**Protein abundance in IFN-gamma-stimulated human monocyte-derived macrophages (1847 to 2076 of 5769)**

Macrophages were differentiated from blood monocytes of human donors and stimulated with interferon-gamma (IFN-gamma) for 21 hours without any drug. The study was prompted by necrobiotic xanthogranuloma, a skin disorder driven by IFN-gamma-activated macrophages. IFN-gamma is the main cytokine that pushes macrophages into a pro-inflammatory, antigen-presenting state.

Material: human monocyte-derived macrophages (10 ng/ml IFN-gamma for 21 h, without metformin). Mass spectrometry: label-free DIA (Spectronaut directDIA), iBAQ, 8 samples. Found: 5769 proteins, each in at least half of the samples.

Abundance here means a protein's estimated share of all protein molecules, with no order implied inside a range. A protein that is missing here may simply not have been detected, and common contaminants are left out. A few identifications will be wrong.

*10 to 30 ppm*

| gene name | protein name |
| --- | --- |
| AARS1 | Alanine--tRNA ligase, cytoplasmic |
| ACTL6A | Actin-like protein 6A |
| ADAM10 | Disintegrin and metalloproteinase domain-containing protein 10 |
| ADI1 | Acireductone dioxygenase |
| ADISSP | Adipose-secreted signaling protein |
| ADSL | Adenylosuccinate lyase |
| AGK | Acylglycerol kinase, mitochondrial |
| AGTRAP | Type-1 angiotensin II receptor-associated protein |
| ALDH3B1 | Aldehyde dehydrogenase family 3 member B1 |
| ALDH4A1 | Delta-1-pyrroline-5-carboxylate dehydrogenase, mitochondrial |
| ALG2 | Alpha-1,3/1,6-mannosyltransferase ALG2 |
| ALOX5 | Polyunsaturated fatty acid 5-lipoxygenase |
| AMDHD2 | N-acetylglucosamine-6-phosphate deacetylase |
| APPL1 | DCC-interacting protein 13-alpha |
| ARAP1 | Arf-GAP with Rho-GAP domain, ANK repeat and PH domain-containing protein 1 |
| ARFGAP3 | ADP-ribosylation factor GTPase-activating protein 3 |
| ARL2 | ADP-ribosylation factor-like protein 2 |
| ASL | Argininosuccinate lyase |
| ATAD3A | ATPase family AAA domain-containing protein 3A |
| BAG6 | Large proline-rich protein BAG6 |
| BAK1 | Bcl-2 homologous antagonist/killer |
| BCKDK | Branched-chain alpha-ketoacid dehydrogenase kinase |
| BCLAF1 | Bcl-2-associated transcription factor 1 |
| BLMH | Bleomycin hydrolase |
| BPNT1 | 3'(2'),5'-bisphosphate nucleotidase 1 |
| BTF3 | Transcription factor BTF3 |
| C3AR1 | C3a anaphylatoxin chemotactic receptor |
| CAMSAP2 | Calmodulin-regulated spectrin-associated protein 2 |
| CCL5 | C-C motif chemokine 5 |
| CD276 | CD276 antigen |
| CDIPT | CDP-diacylglycerol--inositol 3-phosphatidyltransferase |
| CDKN1A | Cyclin-dependent kinase inhibitor 1 |
| CHMP1A | Charged multivesicular body protein 1a |
| CIAPIN1 | Anamorsin |
| COA3 | Cytochrome c oxidase assembly factor 3 homolog, mitochondrial |
| COMMD5 | COMM domain-containing protein 5 |
| COPS2 | COP9 signalosome complex subunit 2 |
| COX20 | Cytochrome c oxidase assembly protein COX20, mitochondrial |
| COX7A2L | Cytochrome c oxidase subunit 7A2-like, mitochondrial |
| CPM | Carboxypeptidase M |
| CPNE2 | Copine-2 |
| CPNE8 | Copine-8 |
| CPSF7 | Cleavage and polyadenylation specificity factor subunit 7 |
| CRELD1 | Protein disulfide isomerase CRELD1 |
| CRLF3 | Cytokine receptor-like factor 3 |
| CSTF2 | Cleavage stimulation factor subunit 2 |
| CTBP1 | C-terminal-binding protein 1 |
| CYP1B1 | Cytochrome P450 1B1 |
| CYP2S1 | Cytochrome P450 2S1 |
| DCTN5 | Dynactin subunit 5 |
| DDX46 | Probable ATP-dependent RNA helicase DDX46 |
| DEF6 | Differentially expressed in FDCP 6 homolog |
| DHCR24 | Delta(24)-sterol reductase |
| DIAPH1 | Protein diaphanous homolog 1 |
| DNAJB6 | DnaJ homolog subfamily B member 6 |
| DNAJC13 | DnaJ homolog subfamily C member 13 |
| DNAJC5 | DnaJ homolog subfamily C member 5 |
| DNAJC7 | DnaJ homolog subfamily C member 7 |
| DNAJC8 | DnaJ homolog subfamily C member 8 |
| DOCK8 | Dedicator of cytokinesis protein 8 |
| DPF2 | Zinc finger protein ubi-d4 |
| DR1 | Protein Dr1 |
| DYNLL2 | Dynein light chain 2, cytoplasmic |
| DYNLT3 | Dynein light chain Tctex-type 3 |
| ECHDC1 | Ethylmalonyl-CoA decarboxylase |
| EHBP1L1 | EH domain-binding protein 1-like protein 1 |
| EIF3M | Eukaryotic translation initiation factor 3 subunit M |
| ELMO1 | Engulfment and cell motility protein 1 |
| ELOVL1 | Very long chain fatty acid elongase 1 |
| EMC3 | ER membrane protein complex subunit 3 |
| EML2 | Echinoderm microtubule-associated protein-like 2 |
| EPN1 | Epsin-1 |
| EXOSC4 | Exosome complex component RRP41 |
| FAF2 | FAS-associated factor 2 |
| FAM177A1 | Protein FAM177A1 |
| FARSA | Phenylalanine--tRNA ligase alpha subunit |
| FARSB | Phenylalanine--tRNA ligase beta subunit |
| FIS1 | Mitochondrial fission 1 protein |
| FKBP8 | Peptidyl-prolyl cis-trans isomerase FKBP8 |
| FLNC | Filamin-C |
| FNTA | Protein farnesyltransferase/geranylgeranyltransferase type-1 subunit alpha |
| FUCA2 | Plasma alpha-L-fucosidase |
| GALNT2 | Polypeptide N-acetylgalactosaminyltransferase 2 |
| GBE1 | 1,4-alpha-glucan-branching enzyme |
| GET4 | Golgi to ER traffic protein 4 homolog |
| GFPT1 | Glutamine--fructose-6-phosphate aminotransferase [isomerizing] 1 |
| GFUS | GDP-L-fucose synthase |
| GIMAP8 | GTPase IMAP family member 8 |
| GMPPA | Mannose-1-phosphate guanylyltransferase regulatory subunit alpha |
| GMPR2 | GMP reductase 2 |
| GPAT4 | Glycerol-3-phosphate acyltransferase 4 |
| GPS1 | COP9 signalosome complex subunit 1 |
| GRK2 | Beta-adrenergic receptor kinase 1 |
| GSPT1 | Eukaryotic peptide chain release factor GTP-binding subunit ERF3A |
| GUK1 | Guanylate kinase |
| H6PD | GDH/6PGL endoplasmic bifunctional protein |
| HLA-E | HLA class I histocompatibility antigen, alpha chain E |
| HMGCS1 | Hydroxymethylglutaryl-CoA synthase, cytoplasmic |
| HSDL2 | Hydroxysteroid dehydrogenase-like protein 2 |
| IAH1 | Isoamyl acetate-hydrolyzing esterase 1 homolog |
| IDH3B | Isocitrate dehydrogenase [NAD] subunit beta, mitochondrial |
| IDI1 | Isopentenyl-diphosphate Delta-isomerase 1 |
| IKBKG | NF-kappa-B essential modulator |
| JPT1 | Jupiter microtubule associated homolog 1 |
| KTN1 | Kinectin |
| KYAT3 | Kynurenine--oxoglutarate transaminase 3 |
| LACC1 | Purine nucleoside phosphorylase LACC1 |
| LAIR1 | Leukocyte-associated immunoglobulin-like receptor 1 |
| LAMP3 | Lysosome-associated membrane glycoprotein 3 |
| LARS1 | Leucine--tRNA ligase, cytoplasmic |
| LAT2 | Linker for activation of T-cells family member 2 |
| LEMD2 | LEM domain-containing protein 2 |
| LPP | Lipoma-preferred partner |
| LRCH4 | Leucine-rich repeat and calponin homology domain-containing protein 4 |
| LRP1 | Prolow-density lipoprotein receptor-related protein 1 |
| LSM1 | U6 snRNA-associated Sm-like protein LSm1 |
| LSM2 | U6 snRNA-associated Sm-like protein LSm2 |
| LUC7L | Putative RNA-binding protein Luc7-like 1 |
| LYPLAL1 | Lysophospholipase-like protein 1 |
| LZIC | Protein LZIC |
| MAP1S | Microtubule-associated protein 1S |
| MEMO1 | Protein MEMO1 |
| MOB4 | MOB-like protein phocein |
| MPST | 3-mercaptopyruvate sulfurtransferase |
| MRPL15 | Large ribosomal subunit protein uL15m |
| MTHFD2 | Bifunctional methylenetetrahydrofolate dehydrogenase/cyclohydrolase, mitochondrial |
| MTX2 | Metaxin-2 |
| NAA10 | N-alpha-acetyltransferase 10 |
| NAA50 | N-alpha-acetyltransferase 50 |
| NAAA | N-acylethanolamine-hydrolyzing acid amidase |
| NCSTN | Nicastrin |
| NDUFA10 | NADH dehydrogenase [ubiquinone] 1 alpha subcomplex subunit 10, mitochondrial |
| NEK7 | Serine/threonine-protein kinase Nek7 |
| NEU1 | Sialidase-1 |
| NHP2 | H/ACA ribonucleoprotein complex subunit 2 |
| NMT1 | Glycylpeptide N-tetradecanoyltransferase 1 |
| NOP56 | Nucleolar protein 56 |
| NRP2 | Neuropilin-2 |
| NUDT3 | Diphosphoinositol polyphosphate phosphohydrolase 1 |
| NUP62 | Nuclear pore glycoprotein p62 |
| NUP93 | Nuclear pore complex protein Nup93 |
| OPA1 | Dynamin-like GTPase OPA1, mitochondrial |
| OPTN | Optineurin |
| OSTM1 | Osteopetrosis-associated transmembrane protein 1 |
| PABPC4 | Polyadenylate-binding protein 4 |
| PAPSS2 | Bifunctional 3'-phosphoadenosine 5'-phosphosulfate synthase 2 |
| PARP12 | Protein mono-ADP-ribosyltransferase PARP12 |
| PC | Pyruvate carboxylase, mitochondrial |
| PECAM1 | Platelet endothelial cell adhesion molecule |
| PEF1 | Peflin |
| PGP | Glycerol-3-phosphate phosphatase |
| PIK3AP1 | Phosphoinositide 3-kinase adapter protein 1 |
| PILRA | Paired immunoglobulin-like type 2 receptor alpha |
| PLCG2 | 1-phosphatidylinositol 4,5-bisphosphate phosphodiesterase gamma-2 |
| PNPT1 | Polyribonucleotide nucleotidyltransferase 1, mitochondrial |
| PPM1B | Protein phosphatase 1B |
| PPP1R11 | E3 ubiquitin-protein ligase PPP1R11 |
| PPP1R2 | Protein phosphatase inhibitor 2 |
| PPP1R9B | Neurabin-2 |
| PPP4C | Serine/threonine-protein phosphatase 4 catalytic subunit |
| PRPF31 | U4/U6 small nuclear ribonucleoprotein Prp31 |
| PRRC1 | Protein PRRC1 |
| PSMB5 | Proteasome subunit beta type-5 |
| PSMF1 | Proteasome inhibitor PI31 subunit |
| PTRH2 | Peptidyl-tRNA hydrolase 2, mitochondrial |
| PURB | Transcriptional regulator protein Pur-beta |
| Q6ZSR9 | Uncharacterized protein FLJ45252 |
| RABIF | Guanine nucleotide exchange factor MSS4 |
| RBM22 | Pre-mRNA-splicing factor RBM22 |
| REL | Proto-oncogene c-Rel |
| RGS19 | Regulator of G-protein signaling 19 |
| RMDN1 | Regulator of microtubule dynamics protein 1 |
| RMDN3 | Regulator of microtubule dynamics protein 3 |
| RPRD1B | Regulation of nuclear pre-mRNA domain-containing protein 1B |
| RTCA | RNA 3'-terminal phosphate cyclase |
| RTN1 | Reticulon-1 |
| SAFB2 | Scaffold attachment factor B2 |
| SEC24D | Protein transport protein Sec24D |
| SEMA4A | Semaphorin-4A |
| SEPHS1 | Selenide, water dikinase 1 |
| SEPTIN6 | Septin-6 |
| SF3B4 | Splicing factor 3B subunit 4 |
| SLC15A3 | Solute carrier family 15 member 3 |
| SLC25A20 | Mitochondrial carnitine/acylcarnitine carrier protein |
| SLC39A11 | Zinc transporter ZIP11 |
| SLC7A5 | Large neutral amino acids transporter small subunit 1 |
| SMAP1 | Stromal membrane-associated protein 1 |
| SMARCC2 | SWI/SNF complex subunit SMARCC2 |
| SPAG9 | C-Jun-amino-terminal kinase-interacting protein 4 |
| SPPL2A | Signal peptide peptidase-like 2A |
| SRRT | Serrate RNA effector molecule homolog |
| SSRP1 | FACT complex subunit SSRP1 |
| STAT6 | Signal transducer and activator of transcription 6 |
| STAU1 | Double-stranded RNA-binding protein Staufen homolog 1 |
| STIM1 | Stromal interaction molecule 1 |
| SUPT4H1 | Transcription elongation factor SPT4 |
| SYAP1 | Synapse-associated protein 1 |
| TAF15 | TATA-binding protein-associated factor 2N |
| TAOK3 | Serine/threonine-protein kinase TAO3 |
| TCEA1 | Transcription elongation factor A protein 1 |
| TEX264 | Testis-expressed protein 264 |
| TIMM50 | Mitochondrial import inner membrane translocase subunit TIM50 |
| TIPRL | TIP41-like protein |
| TLR8 | Toll-like receptor 8 |
| TMEM167A | Protein kish-A |
| TOR1A | Torsin-1A |
| TOR1B | Torsin-1B |
| TOR4A | Torsin-4A |
| TRAFD1 | TRAF-type zinc finger domain-containing protein 1 |
| TRAPPC2L | Trafficking protein particle complex subunit 2-like protein |
| TRIP10 | Cdc42-interacting protein 4 |
| TST | Thiosulfate sulfurtransferase |
| TTC9C | Tetratricopeptide repeat protein 9C |
| TTLL12 | Tubulin--tyrosine ligase-like protein 12 |
| UBA6 | Ubiquitin-like modifier-activating enzyme 6 |
| UBE2V2 | Ubiquitin-conjugating enzyme E2 variant 2 |
| UBL4A | Ubiquitin-like protein 4A |
| UBL5 | Ubiquitin-like protein 5 |
| UPP1 | Uridine phosphorylase 1 |
| USP39 | Ubiquitin carboxyl-terminal hydrolase 39 |
| VAMP7 | Vesicle-associated membrane protein 7 |
| VMA21 | Vacuolar ATPase assembly integral membrane protein VMA21 |
| VPS16 | Vacuolar protein sorting-associated protein 16 homolog |
| VPS26C | Vacuolar protein sorting-associated protein 26C |
| WDR77 | Methylosome protein WDR77 |
| YIF1B | Protein YIF1B |
| YTHDF3 | YTH domain-containing family protein 3 |
| ZMPSTE24 | CAAX prenyl protease 1 homolog |
| ZNF207 | BUB3-interacting and GLEBS motif-containing protein ZNF207 |
| ZNRF2 | E3 ubiquitin-protein ligase ZNRF2 |